## Large ribosomal subunit protein eL14 (RPL14) in Sus scrofa [A1XQU3]

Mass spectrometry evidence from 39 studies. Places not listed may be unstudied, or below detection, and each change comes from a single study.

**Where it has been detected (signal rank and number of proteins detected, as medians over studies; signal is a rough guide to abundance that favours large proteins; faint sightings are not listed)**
- muscle satellite cells: #97 of 2700 (1 study)
- pancreatic ductal organoids: #180 of 8300 (1 study)
- pituitary gland: #170 of 6400 (1 study)
- pancreas: #180 of 6500 (2 studies, 39 to 320)
- stomach fundus: #140 of 2400 (1 study)
- cecum: #260 of 3500 (1 study)
- lung: #390 of 6100 (1 study)
- maxillary alveolar bone: #110 of 430 (1 study)
- IPEC-J2 cells (Sus scrofa with Salmonella enterica): #250 of 2100 (1 study)
- bladder urothelium: #130 of 490 (1 study)
- IPEC-J2 cells: #320 of 2000 (1 study)
- left atrium: #540 of 5200 (1 study)
- left ventricle: #540 of 5000 (1 study)
- right atrium: #560 of 5200 (1 study)
- duodenum: #490 of 3500 (1 study)
- jejunum (Sus scrofa domesticus with Porcine epidemic diarrhea virus): #290 of 1300 (1 study)
- right ventricle: #590 of 5000 (1 study)
- breast: #400 of 2200 (1 study)
- artery: #390 of 2100 (1 study)
- articular cartilage: #200 of 520 (1 study)
- distal colon: #590 of 3200 (1 study)
- jejunum: #380 of 1300 (1 study)
- proximal colon: #630 of 3500 (1 study)
- granulosa cells: #680 of 3700 (2 studies, 380 to 990)
- mandibular alveolar bone: #250 of 400 (1 study)
- skeletal muscle (upper arm): #540 of 1600 (1 study)
- liver: #840 of 3700 (2 studies, 530 to 1200)
- oocytes: #580 of 1700 (1 study)
- liver: #580 of 1500 (1 study)
- peripheral blood mononuclear cells: #820 of 2800 (1 study)
- vocal fold: #620 of 1600 (1 study)
- jejunum: #960 of 3500 (1 study)
- small intestine submucosa: #590 of 1300 (1 study)
- kidney: #950 of 3300 (1 study)
- triceps brachii muscle: #520 of 950 (1 study)
- biceps femoris muscle: #510 of 910 (1 study)
- heart left ventricle: #1100 of 3500 (1 study)
- ileum: #1100 of 3300 (1 study)
- heart: #970 of 2400 (1 study)
- stomach pylorus: #1100 of 3000 (1 study)
- skeletal muscle: #970 of 2100 (3 studies, 540 to 1000)
- airway leukocytes: #1100 of 2400 (1 study)
- cerebral cortex: #1500 of 4600 (1 study)
- caudate nucleus: #1600 of 5100 (1 study)
- skeletal muscle (thigh): #960 of 1700 (1 study)
- heart: #860 of 1400 (1 study)
- fermented sausage (Sus scrofa with Lactococcus lactis): #1200 of 1900 (1 study)
- lung: #2000 of 4600 (1 study)
- anterior pituitary cells: #4300 of 6400 (1 study)

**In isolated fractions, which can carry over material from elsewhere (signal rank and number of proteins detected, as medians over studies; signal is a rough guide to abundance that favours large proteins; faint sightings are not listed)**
- liver, microsomes: #120 of 1600 (1 study)
- stomach, decellularized extracellular matrix: #89 of 660 (1 study)
- liver, microsomes: #210 of 1800 (1 study)
- small intestine, extracellular matrix: #140 of 700 (1 study)
- small intestine, decellularized extracellular matrix: #140 of 730 (1 study)
- artery, decellularized extracellular matrix: #470 of 2400 (1 study)
- gastric parietal cells, tubulovesicles: #520 of 2400 (1 study)
- gastric parietal cells, stimulation-associated vesicles: #570 of 2400 (1 study)

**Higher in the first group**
- postnatal day 3 vs adult — liver microsomes of Göttingen minipigs — 1.6x (n=4)
- postnatal day 1 vs adult — liver microsomes of Göttingen minipigs — 1.8x (n=4)
- gestational day 108 vs adult — liver microsomes of Göttingen minipigs — 1.6x (n=4)

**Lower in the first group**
- 240 days vs 60 days of age — backfat of Ningxiang barrow pigs — 1.3x (n=3)